Night versus day plasma metabolites in diabetic db/db mice (reversed-phase, negative mode)

Blood plasma was collected by cardiac puncture from 10-month-old male db/db mice at a daytime (ZT5) and a night-time (ZT17) point, with lights on at ZT0. Mice are nocturnal and do most of their eating in the dark phase. db/db mice lack a functional leptin receptor and develop obesity and type 2 diabetes. All animals were fed standard chow ad libitum.

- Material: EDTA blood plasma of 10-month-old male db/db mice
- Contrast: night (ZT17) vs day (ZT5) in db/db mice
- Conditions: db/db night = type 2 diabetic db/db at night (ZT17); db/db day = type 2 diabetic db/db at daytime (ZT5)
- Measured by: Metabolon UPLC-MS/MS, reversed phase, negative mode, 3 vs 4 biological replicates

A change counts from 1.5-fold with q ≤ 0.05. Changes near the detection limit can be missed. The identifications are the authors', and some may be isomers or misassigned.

Of 290 compounds compared, 4 were higher and 3 lower in “db/db night” than in “db/db day”.

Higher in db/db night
Dihydrocaffeic acid sulfate: 17×; MG 16:1: 7.4×; MG 18:3: 6.3×; N-Acetylleucine: 4.5×.

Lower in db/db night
Cholic acid: 93×; 3-Methylcatechol sulfate: 6.3×; Xanthosine: 4.7×.

Several night-high compounds fit night-time feeding, including two monoacylglycerols (MG 16:1 and MG 18:3) and the sulfated polyphenol breakdown product dihydrocaffeic acid sulfate. Cholic acid is much lower at night than during the day. Plasma bile acids are known to swing widely with meal timing, so this fold should be read with that in mind.